## Retinoic acid receptor responder protein 2 (Rarres2) in Mus musculus [Q9DD06]

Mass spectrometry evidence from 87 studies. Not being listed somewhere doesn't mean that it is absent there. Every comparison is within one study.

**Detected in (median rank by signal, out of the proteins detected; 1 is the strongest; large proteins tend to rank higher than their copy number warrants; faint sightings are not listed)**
- urine [#200 of 1300 (2 studies, 130 to 260)]
- splenic red pulp macrophages [#970 of 6400 (1 study)]
- blood plasma [#430 of 1200 (4 studies, 380 to 880)]
- visceral adipose tissue [#1300 of 8700 (1 study)]
- cerebrospinal fluid [#580 of 1500 (6 studies, 310 to 750)]
- subcutaneous adipose tissue [#1600 of 8700 (1 study)]
- blood serum [#510 of 840 (3 studies, 320 to 540)]
- thoracic aorta [#2400 of 7900 (1 study)]
- aortic root [#1600 of 2400 (1 study)]
- bone marrow-derived macrophages [#2600 of 6300 (3 studies, 43 to 3500)]
- glomerulus [#2900 of 7400 (2 studies, 1700 to 4100)]
- brown adipose tissue [#2900 of 6600 (2 studies, 2700 to 3000)]
- peritoneal macrophages [#2900 of 6800 (1 study)]
- lung [#2900 of 6300 (11 studies, middle half 2600 to 3400)]
- epididymal white adipose tissue [#3100 of 6700 (2 studies, 2600 to 3600)]
- aorta [#2600 of 4400 (3 studies, 1800 to 2800)]
- liver [#3300 of 5700 (29 studies, middle half 2700 to 3900)]
- gonadal adipose tissue [#3600 of 6400 (1 study)]
- subcutaneous white adipose tissue [#4000 of 7100 (2 studies, 4000 to 4100)]
- kidney [#4200 of 7400 (5 studies, 150 to 7400)]
- small intestine [#4200 of 6900 (1 study)]
- glomeruli [#5100 of 9700 (1 study)]
- gonadal white adipocytes [#4600 of 7600 (1 study)]
- mammary xenograft tumor (Homo sapiens with Mus musculus) [#5200 of 8300 (1 study)]
- ovary [#5400 of 7900 (1 study)]
- kidney glomerulus [#5900 of 8800 (1 study)]

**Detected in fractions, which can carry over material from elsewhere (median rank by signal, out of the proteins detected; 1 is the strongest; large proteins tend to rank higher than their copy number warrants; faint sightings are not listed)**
- blood serum, depleted of abundant proteins [#130 of 1700 (2 studies, 110 to 150)]
- heart, amyloid fibrils [#60 of 310 (1 study)]
- primary hepatocytes, culture medium [#230 of 2900 (1 study)]
- blood plasma, extracellular vesicles [#200 of 1500 (1 study)]
- blood serum, VLDL [#180 of 960 (1 study)]
- reprogrammed hepatocytes, culture medium [#490 of 1700 (1 study)]
- lung, nuclear extract [#1800 of 7400 (1 study)]
- liver, nuclear extract [#1900 of 6500 (1 study)]

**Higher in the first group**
- ischemia-reperfusion injury vs sham, both on control diet, in kidney of male mice: 1.5× (n=3)
- ischemia-reperfusion injury vs sham, both on methionine-deprived diet, in kidney of male mice: 1.6× (n=3)
- CDAHFD vs regular chow, in liver of mice: 1.8× (n=6)
- CCl4 vs olive oil control, in liver of male C57BL/6 mice: 1.5× (n=3)
- hepatocyte Tsc1 knockout with RagA GTP vs wild type, in livers of adult female mice after 24 h fasting: 1.4× (n=4)
- hepatocyte-specific Atg7 knockout vs control, in cytoplasmic fraction of livers from 3-month-old C57BL/6 mice: 2.2×
- high-fat diet vs normal chow diet, in liver of mice: 1.5× (n=8)
- chronic hypoxia added to high-fat diet and L-NAME vs high-fat diet and L-NAME alone, in right ventricle of adult mice: quantified only in RV RV-HFpEF (n=5)
- proximal tubule megalin deletion vs Cre-negative control, before cardiac arrest and CPR, in 24 h urine collections from adult LRP2(fl/fl);apoE-Cre mice: 22× (n=2)

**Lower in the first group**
- Myc knockout vs control, in splenic follicular B cells from mice, sorted and activated in culture with anti-IgM and IL-4 for 24 h: quantified only in Control (n=3)
- medium from Atg7 knockout adipocytes vs medium from wild type adipocytes, both on high-fat diet, in medium conditioned for 24 h by gonadal white adipose tissue adipocytes from high-fat-diet-fed mice: 8.7× (n=4)
- wild-type Citrobacter rodentium infection vs uninfected, in intestinal epithelial cells isolated from the colon of mice: 1.6× (n=2)
- liver-specific Lonp1 knockout vs wild type, in liver of mice: 4.5× (n=3)
- Ndufs4 knockout vs non-targeting control, in allograft tumors of mouse melanoma cells grown in C57BL/6 mice: 1.3× (n=4)
- cold (5 °C) vs thermoneutral (30 °C), 3 weeks, in subcutaneous white adipose tissue of male C57BL/6J mice: 1.7× (n=5)

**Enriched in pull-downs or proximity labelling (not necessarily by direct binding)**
- LysoTag (L+) lysosome IP vs control (L-) IP, in lysosome immunoprecipitates from liver of adult mice: 47× (n=3)
- anti-Z-AAT immunoprecipitation in PiZ mice vs in wild-type mice, in anti-human alpha-1 antitrypsin immunoprecipitates from livers of male C57BL/6J mice: quantified only in AAT IP PiZ (n=4)

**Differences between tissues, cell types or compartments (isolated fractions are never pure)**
- kidney vs liver, ZT7, in Mus musculus nuclear extract: 1.7× lower (n=3)